**Chlorocebus sabaeus SNAP29, Synaptosome associated protein 29**

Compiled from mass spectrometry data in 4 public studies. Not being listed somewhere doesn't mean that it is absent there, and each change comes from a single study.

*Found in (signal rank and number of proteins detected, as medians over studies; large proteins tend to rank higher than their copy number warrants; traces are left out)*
- Vero E6 cells [no. 1200 of 5100 (2 studies, 480 to 2000)]
- Vero E6 cells (Chlorocebus sabaeus with Severe acute respiratory syndrome coronavirus 2) [no. 2200 of 4400 (3 studies, 460 to 2700)]
- COS-7 cells [no. 3400 of 7900 (1 study)]